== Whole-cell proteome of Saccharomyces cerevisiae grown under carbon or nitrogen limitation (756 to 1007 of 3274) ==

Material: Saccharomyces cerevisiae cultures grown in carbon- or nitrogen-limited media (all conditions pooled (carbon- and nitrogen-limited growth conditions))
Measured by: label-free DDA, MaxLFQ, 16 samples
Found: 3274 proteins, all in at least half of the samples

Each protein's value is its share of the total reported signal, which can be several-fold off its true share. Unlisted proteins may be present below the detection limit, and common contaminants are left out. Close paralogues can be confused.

ARI1, NADPH-dependent aldehyde reductase ARI1 | 0.019%, found in 15 of 16
KGD1, 2-oxoglutarate dehydrogenase, mitochondrial | 0.019%
YRB1, Ran-specific GTPase-activating protein 1 | 0.019%
TOM20, Mitochondrial import receptor subunit TOM20 | 0.019%
MNP1, Large ribosomal subunit protein bL12m | 0.019%
TKL2, Transketolase 2 | 0.019%, found in 11 of 16
GAR1, H/ACA ribonucleoprotein complex subunit GAR1 | 0.019%
SDT1, Suppressor of disruption of TFIIS | 0.019%, found in 14 of 16
SEC26, Coatomer subunit beta | 0.019%
GIM3, Prefoldin subunit 4 | 0.019%
VPS74, Vacuolar protein sorting-associated protein 74 | 0.019%
URA4, Dihydroorotase | 0.019%
DCS1, m7GpppX diphosphatase | 0.019%
GTT1, Glutathione S-transferase 1 | 0.019%
SUP35, Eukaryotic peptide chain release factor GTP-binding subunit | 0.018%
COX4, Cytochrome c oxidase subunit 4, mitochondrial | 0.018%
TRM112, Multifunctional methyltransferase subunit TRM112 | 0.018%
YSA1, ADP-ribose pyrophosphatase | 0.018%
SRP101, Signal recognition particle receptor subunit alpha homolog | 0.018%
MET13, Methylenetetrahydrofolate reductase 2 | 0.018%
VTI1, t-SNARE VTI1 | 0.018%
RPF1, Ribosome production factor 1 | 0.018%, found in 15 of 16
PSE1, Importin subunit beta-3 | 0.018%
ARL1, ADP-ribosylation factor-like protein 1 | 0.018%
PRS3, Ribose-phosphate pyrophosphokinase 3 | 0.018%
VTC4, Vacuolar transporter chaperone complex subunit 4 | 0.018%
MPD2, Protein disulfide isomerase MPD2 | 0.018%, found in 15 of 16
URE2, Transcriptional regulator URE2 | 0.018%
NPA3, GPN-loop GTPase 1 | 0.018%
CAF16, CCR4-associated factor 16 | 0.018%
MCR1, NADH-cytochrome b5 reductase 2 | 0.017%, found in 15 of 16
COG8, Conserved oligomeric Golgi complex subunit 8 | 0.017%
UBC13, Ubiquitin-conjugating enzyme E2 13 | 0.017%
AIP1, Actin-interacting protein 1 | 0.017%
SEC31, Protein transport protein SEC31 | 0.017%
TUB3, Tubulin alpha-3 chain | 0.017%
RFA2, Replication factor A protein 2 | 0.017%
GCY1, Glycerol 2-dehydrogenase (NADP(+)) | 0.017%
MRS6, Rab proteins geranylgeranyltransferase component A | 0.017%
ECM16, Probable ATP-dependent RNA helicase DHR1 | 0.017%, found in 14 of 16
IMD2, Inosine-5'-monophosphate dehydrogenase 2 | 0.017%
FPR4, FK506-binding protein 4 | 0.017%
SEC18, Vesicular-fusion protein SEC18 | 0.017%
ERO1, Endoplasmic oxidoreductin-1 | 0.017%
BBC1, Myosin tail region-interacting protein MTI1 | 0.017%
YGR130C, Uncharacterized protein YGR130C | 0.017%
YMC1, Mitochondrial glycine transporter YMC1 | 0.017%, found in 15 of 16
SSO1, Protein SSO1 | 0.017%, found in 14 of 16
RPA34, DNA-directed RNA polymerase I subunit RPA34 | 0.017%, found in 15 of 16
STO1, Nuclear cap-binding protein complex subunit 1 | 0.017%
CNB1, Calcineurin subunit B | 0.017%
KRE2, Glycolipid 2-alpha-mannosyltransferase | 0.017%
QRI1, UDP-N-acetylglucosamine pyrophosphorylase | 0.017%
GRX5, Monothiol glutaredoxin-5, mitochondrial | 0.017%
MAM33, Mitochondrial acidic protein MAM33 | 0.017%
CTP1, Tricarboxylate transport protein | 0.017%, found in 15 of 16
YMR074C, Uncharacterized protein YMR074C | 0.016%
MKT1, Post-transcriptional regulator MKT1 | 0.016%
ERG4, Delta(24(24(1)))-sterol reductase ERG4 | 0.016%
CDC37, Hsp90 co-chaperone Cdc37 | 0.016%
GLT1, Glutamate synthase [NADH] | 0.016%
RIP1, Cytochrome b-c1 complex subunit Rieske, mitochondrial | 0.016%
HXT3, Low-affinity glucose transporter HXT3 | 0.016%, found in 14 of 16
PHO85, Cyclin-dependent protein kinase PHO85 | 0.016%
ATP4, ATP synthase subunit 4, mitochondrial | 0.016%
MAE1, NAD-dependent malic enzyme, mitochondrial | 0.016%
PEX11, Peroxisomal membrane protein PMP27 | 0.016%
IST2, Increased sodium tolerance protein 2 | 0.016%
MCM4, DNA replication licensing factor MCM4 | 0.016%
ADE8, Phosphoribosylglycinamide formyltransferase | 0.016%, found in 14 of 16
TRX3, Thioredoxin-3, mitochondrial | 0.016%
SMC3, Structural maintenance of chromosomes protein 3 | 0.016%, found in 15 of 16
HSP26, Heat shock protein 26 | 0.016%, found in 14 of 16
KAP104, Importin subunit beta-2 | 0.016%
NSP1, Nucleoporin NSP1 | 0.016%
NOP13, Nucleolar protein 13 | 0.016%
PBI2, Protease B inhibitor 2 | 0.016%, found in 15 of 16
RPA43, DNA-directed RNA polymerase I subunit RPA43 | 0.015%
GUP1, Membrane-bound O-acyltransferase GUP1 | 0.015%, found in 15 of 16
YGL242C, Ankyrin repeat-containing protein YGL242C | 0.015%
VRP1, Verprolin | 0.015%, found in 15 of 16
ABF2, ARS-binding factor 2, mitochondrial | 0.015%
RDI1, Rho GDP-dissociation inhibitor | 0.015%
KTR1, Alpha-1,2 mannosyltransferase KTR1 | 0.015%
NBR9, Endonuclease NBR9 | 0.015%
PMR1, Calcium-transporting ATPase 1 | 0.015%
RPB11, DNA-directed RNA polymerase II subunit RPB11 | 0.015%
MET10, Sulfite reductase [NADPH] flavoprotein component | 0.015%, found in 15 of 16
YPR148C, Uncharacterized protein YPR148C | 0.015%
CDC10, Cell division control protein 10 | 0.015%
SDH1, Succinate dehydrogenase [ubiquinone] flavoprotein subunit, mitochondrial | 0.015%
PTC3, Protein phosphatase 2C homolog 3 | 0.015%
TIF35, Eukaryotic translation initiation factor 3 subunit G | 0.015%
HEM13, Oxygen-dependent coproporphyrinogen-III oxidase | 0.015%
PUF6, Pumilio homology domain family member 6 | 0.015%
FPR2, Peptidyl-prolyl cis-trans isomerase FPR2 | 0.015%, found in 15 of 16
TMA17, Translation machinery-associated protein 17 | 0.015%, found in 15 of 16
TOR1, Serine/threonine-protein kinase TOR1 | 0.014%
CAB1, Pantothenate kinase CAB1 | 0.014%
MNN5, Alpha-1,2-mannosyltransferase MNN5 | 0.014%
YLR257W, Uncharacterized protein YLR257W | 0.014%
NOP2, 25S rRNA (cytosine(2870)-C(5))-methyltransferase | 0.014%
GGA2, ADP-ribosylation factor-binding protein GGA2 | 0.014%
RFA1, Replication factor A protein 1 | 0.014%
STE23, A-factor-processing enzyme | 0.014%
SBH2, Protein transport protein SBH2 | 0.014%, found in 15 of 16
RPE1, Ribulose-phosphate 3-epimerase | 0.014%
YET3, Endoplasmic reticulum transmembrane protein 3 | 0.014%
POM33, Pore membrane protein of 33 kDa | 0.014%
RRP5, rRNA biogenesis protein RRP5 | 0.014%
PSG1, PMA1 stabilization in the Golgi protein 1 | 0.014%
RPS29B, Small ribosomal subunit protein uS14B | 0.014%, found in 12 of 16
XPT1, Xanthine phosphoribosyltransferase 1 | 0.014%, found in 15 of 16
NUP2, Nucleoporin NUP2 | 0.014%
PLP2, Phosducin-like protein 2 | 0.014%
MET7, Folylpolyglutamate synthase | 0.014%
MIS1, C-1-tetrahydrofolate synthase, mitochondrial | 0.014%
TYR1, Prephenate dehydrogenase [NADP(+)] | 0.014%
RLP24, Ribosome biogenesis protein RLP24 | 0.014%
DDR48, Stress protein DDR48 | 0.014%, found in 15 of 16
ASF1, Histone chaperone ASF1 | 0.014%
PAN6, Pantoate--beta-alanine ligase | 0.014%
ARC35, Actin-related protein 2/3 complex subunit 2 | 0.014%
RPA12, DNA-directed RNA polymerase I subunit RPA12 | 0.014%
SKI8, Antiviral protein SKI8 | 0.014%, found in 15 of 16
SWD2, COMPASS component SWD2 | 0.014%, found in 14 of 16
PRS1, Ribose-phosphate pyrophosphokinase 1 | 0.014%
STH1, Nuclear protein STH1/NPS1 | 0.014%
RPB4, DNA-directed RNA polymerase II subunit RPB4 | 0.014%
SLT2, Mitogen-activated protein kinase SLT2/MPK1 | 0.014%
RPC10, DNA-directed RNA polymerases I, II, and III subunit RPABC4 | 0.014%
CKB2, Casein kinase II subunit beta' | 0.014%
ERG12, Mevalonate kinase | 0.013%
SLC1, 1-acyl-sn-glycerol-3-phosphate acyltransferase | 0.013%, found in 15 of 16
GDA1, Guanosine-diphosphatase | 0.013%
MAS1, Mitochondrial-processing peptidase subunit beta | 0.013%
RTG2, Retrograde regulation protein 2 | 0.013%
YBR085C-A, Uncharacterized protein YBR085C-A | 0.013%
ARC18, Actin-related protein 2/3 complex subunit 3 | 0.013%
LCB2, Serine palmitoyltransferase 2 | 0.013%
SEY1, Protein SEY1 | 0.013%
PGA3, Plasma membrane-associated coenzyme Q6 reductase PGA3 | 0.013%
VTC2, Vacuolar transporter chaperone complex subunit 2 | 0.013%
CWH41, Mannosyl-oligosaccharide glucosidase | 0.013%
TSC13, Very-long-chain enoyl-CoA reductase | 0.013%, found in 14 of 16
FPR3, Peptidyl-prolyl cis-trans isomerase | 0.013%
PAC10, Prefoldin subunit 3 | 0.013%
SLA1, Actin cytoskeleton-regulatory complex protein SLA1 | 0.013%
DEF1, RNA polymerase II degradation factor 1 | 0.013%, found in 15 of 16
YJL055W, LOG family protein YJL055W | 0.013%
ATG27, Autophagy-related protein 27 | 0.013%
NOT3, General negative regulator of transcription subunit 3 | 0.013%
MCK1, Protein kinase MCK1 | 0.013%
RAS1, Ras-like protein 1 | 0.013%
RPB9, DNA-directed RNA polymerase II subunit RPB9 | 0.013%
EMP47, Protein EMP47 | 0.013%
APE4, Aspartyl aminopeptidase 4 | 0.013%
TMA22, Translation machinery-associated protein 22 | 0.013%
PWP1, Periodic tryptophan protein 1 | 0.013%
CKA2, Casein kinase II subunit alpha' | 0.013%
RFA3, Replication factor A protein 3 | 0.013%, found in 15 of 16
TED1, Protein TED1 | 0.013%
CPR5, Peptidyl-prolyl cis-trans isomerase D | 0.013%, found in 15 of 16
FET3, Iron transport multicopper oxidase FET3 | 0.013%, found in 12 of 16
LSB1, LAS seventeen-binding protein 1 | 0.013%
RSC4, Chromatin structure-remodeling complex subunit RSC4 | 0.013%
MNN9, Mannan polymerase complexes subunit MNN9 | 0.013%
RRP43, Exosome complex component RRP43 | 0.013%
OSH7, Oxysterol-binding protein homolog 7 | 0.013%
SIT4, Serine/threonine-protein phosphatase PP1-1 | 0.013%
SEC66, Translocation protein SEC66 | 0.013%
SIM1, Probable secreted beta-glucosidase SIM1 | 0.012%
SHE10, Outer spore wall assembly protein SHE10 | 0.012%
TOH1, Probable circularly permuted 1,3-beta-glucanase YJL171C | 0.012%, found in 15 of 16
YER010C, 4-hydroxy-4-methyl-2-oxoglutarate aldolase | 0.012%
TOP2, DNA topoisomerase 2 | 0.012%, found in 15 of 16
PHB1, Prohibitin-1 | 0.012%
HOG1, Mitogen-activated protein kinase HOG1 | 0.012%
ARX1, Probable metalloprotease ARX1 | 0.012%
SSP120, Protein SSP120 | 0.012%
SNF7, Vacuolar-sorting protein SNF7 | 0.012%
VOA1, V0 assembly protein 1 | 0.012%
PIC2, Mitochondrial phosphate carrier protein 2 | 0.012%, found in 9 of 16
RFC1, Replication factor C subunit 1 | 0.012%
RVS161, Reduced viability upon starvation protein 161 | 0.012%
CIR2, Probable electron transfer flavoprotein-ubiquinone oxidoreductase, mitochondrial | 0.012%
CIR1, Probable electron transfer flavoprotein subunit beta | 0.012%
KGD2, Dihydrolipoyllysine-residue succinyltransferase component of 2-oxoglutarate dehydrogenase complex, mitochondrial | 0.012%
OPI3, Phosphatidyl-N-methylethanolamine N-methyltransferase | 0.012%
OCA1, Putative tyrosine-protein phosphatase OCA1 | 0.012%
PDX1, Pyruvate dehydrogenase complex protein X component, mitochondrial | 0.012%
SEH1, Nucleoporin SEH1 | 0.012%
SUI3, Eukaryotic translation initiation factor 2 subunit beta | 0.012%
GRX4, Monothiol glutaredoxin-4 | 0.012%, found in 13 of 16
YTM1, Ribosome biogenesis protein YTM1 | 0.012%
MTD1, Methylenetetrahydrofolate dehydrogenase [NAD(+)] | 0.012%, found in 15 of 16
UTR4, Enolase-phosphatase E1 | 0.012%
YIL002W-A, Uncharacterized protein YIL002W-A | 0.012%
ERV46, ER-derived vesicles protein ERV46 | 0.012%
OXP1, 5-oxoprolinase | 0.012%
AGP1, General amino acid permease AGP1 | 0.012%, found in 14 of 16
GOR1, Glyoxylate reductase 1 | 0.012%
AIM45, Probable electron transfer flavoprotein subunit alpha, mitochondrial | 0.012%
ATP5, ATP synthase subunit 5, mitochondrial | 0.012%
GET1, Golgi to ER traffic protein 1 | 0.012%
ENT3, Epsin-3 | 0.012%
RFS1, Protein RFS1 | 0.012%
RIB1, GTP cyclohydrolase-2 | 0.012%
COX2, Cytochrome c oxidase subunit 2 | 0.012%
PLB1, Lysophospholipase 1 | 0.012%
ELO2, Fatty acid elongase 2 | 0.012%, found in 15 of 16
DOA1, Protein DOA1 | 0.012%
LCB1, Serine palmitoyltransferase 1 | 0.012%
HCR1, Eukaryotic translation initiation factor 3 subunit J | 0.012%
MDH3, Malate dehydrogenase, peroxisomal | 0.012%, found in 15 of 16
CTS1, Endochitinase | 0.012%
ERP2, Protein ERP2 | 0.012%, found in 15 of 16
ELO3, Fatty acid elongase 3 | 0.012%
GLO1, Glyoxalase I | 0.011%
PAN1, Actin cytoskeleton-regulatory complex protein PAN1 | 0.011%
DLD2, D-2-hydroxyglutarate--pyruvate transhydrogenase DLD2 | 0.011%
HEM3, Porphobilinogen deaminase | 0.011%
NUG1, Nuclear GTP-binding protein NUG1 | 0.011%
PHO3, Constitutive acid phosphatase | 0.011%, found in 14 of 16
MRN1, RNA-binding protein MRN1 | 0.011%
PGA2, Processing of GAS1 and ALP protein 2 | 0.011%
YNL247W, Cysteine--tRNA ligase | 0.011%
RET2, Coatomer subunit delta | 0.011%
CBC2, Nuclear cap-binding protein subunit 2 | 0.011%, found in 15 of 16
SMD1, Small nuclear ribonucleoprotein Sm D1 | 0.011%, found in 14 of 16
GNP1, High-affinity glutamine permease | 0.011%
BET3, Trafficking protein particle complex subunit BET3 | 0.011%
GCD6, Translation initiation factor eIF2B subunit epsilon | 0.011%
ARP9, Actin-like protein ARP9 | 0.011%
YPD1, Phosphorelay intermediate protein YPD1 | 0.011%
CKA1, Casein kinase II subunit alpha | 0.011%
MCA1, Metacaspase-1 | 0.011%
APT2, Adenine phosphoribosyltransferase 2 | 0.011%
QCR9, Cytochrome b-c1 complex subunit 9, mitochondrial | 0.011%, found in 13 of 16
SPE1, Ornithine decarboxylase | 0.011%, found in 15 of 16
HSP31, Glutathione-independent glyoxalase HSP31 | 0.011%
RRP3, ATP-dependent rRNA helicase RRP3 | 0.011%, found in 15 of 16
CDC42, Cell division control protein 42 | 0.011%, found in 15 of 16
GLO2, Hydroxyacylglutathione hydrolase, cytoplasmic isozyme | 0.011%
LSM6, LSM complex subunit LSM6 | 0.011%, found in 14 of 16
RPB5, DNA-directed RNA polymerases I, II, and III subunit RPABC1 | 0.011%
YMR178W, Uncharacterized protein YMR178W | 0.011%
CCW12, Covalently-linked cell wall protein 12 | 0.011%, found in 12 of 16
PRM15, Phosphoribomutase | 0.011%
HEK2, Heterogeneous nuclear rnp K-like protein 2 | 0.011%
AKR1, Palmitoyltransferase AKR1 | 0.011%
TAF14, Transcription initiation factor TFIID subunit 14 | 0.011%